# PLEKHA6 (PH domain-containing protein) in Cavia porcellus

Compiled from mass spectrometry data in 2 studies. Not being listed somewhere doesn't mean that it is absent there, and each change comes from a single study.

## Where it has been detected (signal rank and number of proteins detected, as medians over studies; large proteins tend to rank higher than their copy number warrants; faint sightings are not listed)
* choroid [no. 1200 of 6700 (1 study)]
* retina [no. 2100 of 6600 (1 study)]
* sclera [no. 3000 of 6100 (1 study)]

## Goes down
* left ventricle free wall of guinea pig hearts; aortic constriction plus isoproterenol heart failure vs sham control: 1.3-fold (n=4)

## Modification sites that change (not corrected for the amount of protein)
* S589 phosphorylation (XP_023422877.1): left ventricle free wall of guinea pig hearts; aortic constriction plus isoproterenol heart failure vs sham control: 1.3-fold higher (n=4)